Rhobtb2 Rho-related BTB domain-containing protein 2 in Mus musculus

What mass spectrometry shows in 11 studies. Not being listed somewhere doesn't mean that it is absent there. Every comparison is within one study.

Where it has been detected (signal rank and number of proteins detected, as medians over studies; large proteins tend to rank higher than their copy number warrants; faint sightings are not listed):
- striatum: no. 4100 of 8800 (1 study)
- brain: no. 4500 of 8400 (4 studies, 1300 to 6700)
- kidney: no. 5200 of 8600 (2 studies, 3000 to 7400)
- hippocampus: no. 5400 of 8400 (1 study)
- thalamus: no. 5600 of 8800 (1 study)

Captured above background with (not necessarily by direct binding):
- PSD95-TurboID in stratum radiatum vs control TurboID — biotinylated proteins captured from hippocampal CA1 of mice — quantified only in Stratum radiatum (n=4)

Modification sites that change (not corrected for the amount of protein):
- S367 phosphorylation (Q91V93): pilocarpine-induced status epilepticus vs mock treatment, both 24 h after, diazepam given to both — hippocampus of adult male C57BL/6N mice — 1.4x lower (n=4)
- Y690 phosphotyrosine (Q91V93): Fgfr2 lacking exon 18 vs full-length Fgfr2 — mouse NMuMG mammary epithelial cells stably expressing the indicated construct — 4.4x higher (n=3)